OxyR (oxyR) in Pseudomonas aeruginosa

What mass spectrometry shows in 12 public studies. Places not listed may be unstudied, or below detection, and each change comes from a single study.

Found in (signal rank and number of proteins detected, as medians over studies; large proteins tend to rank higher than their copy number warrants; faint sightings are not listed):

- cultured cells	#810 of 2900 (10 studies, middle half 680 to 950)
- cultured cells (Pseudomonas aeruginosa with Pseudomonas phage phiKZ)	#880 of 3300 (1 study)
- cultured cells (Pseudomonas aeruginosa with Pseudomonas phage WCHPA-P1)	#1100 of 3400 (1 study)
- intracellular in epithelial cells (Pseudomonas aeruginosa with Homo sapiens)	#1300 of 4200 (1 study)

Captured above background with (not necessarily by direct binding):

- heme probe IW39 vs DMSO, cells grown in minimal medium, in probe-labelled, biotin-enriched proteins from Pseudomonas aeruginosa PAO1 cells: 2.3-fold (n=4)